Title: Metabolites identified in bronchoalveolar lavage fluid of mice with LPS-induced acute respiratory distress syndrome

Acute respiratory distress syndrome (ARDS) was induced in mice with bacterial lipopolysaccharide (LPS), which triggers severe lung inflammation. Some animals were then treated with engineered extracellular vesicles. Bronchoalveolar lavage fluid, which samples the fluid lining the airways and alveoli, was extracted and analysed by reversed-phase LC-MS/MS in positive ion mode. Compounds were named by matching their fragment spectra to reference libraries.

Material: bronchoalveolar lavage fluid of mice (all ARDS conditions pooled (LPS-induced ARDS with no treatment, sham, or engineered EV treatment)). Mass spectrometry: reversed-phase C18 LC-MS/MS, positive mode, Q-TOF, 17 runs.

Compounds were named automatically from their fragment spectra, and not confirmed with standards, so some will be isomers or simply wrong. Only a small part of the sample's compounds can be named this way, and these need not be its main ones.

Uric acid: identified in 14 of 17 runs; Methionine: identified in 10 of 17 runs; Citric acid: identified in 7 of 17 runs; AMP: identified in 5 of 17 runs; Glu-Tyr: identified in 3 of 17 runs; Choline: identified in 2 of 17 runs.

Uric acid was identified in the most runs. It is an antioxidant present in airway lining fluid and is also released by injured cells as a danger signal. Lavage dilutes the lining fluid, and names from spectral library matching are tentative, so this short list covers only a small part of what the fluid contains.